SM 41:2;2O

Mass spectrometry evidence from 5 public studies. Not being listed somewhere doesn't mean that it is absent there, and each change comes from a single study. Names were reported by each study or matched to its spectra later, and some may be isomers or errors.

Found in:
- HCT116 cells (Homo sapiens) | 1 study
- MIA PaCa-2 cells (Homo sapiens) | 1 study
- PANC-1 cells (Homo sapiens) | 1 study
- liver (Mus musculus) | 1 study
- heart (Mus musculus) | 1 study
- lung (Mus musculus) | 1 study

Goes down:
- chronic 10% CCl4 vs olive oil control — liver of adult male mice — 1.9× (n=6)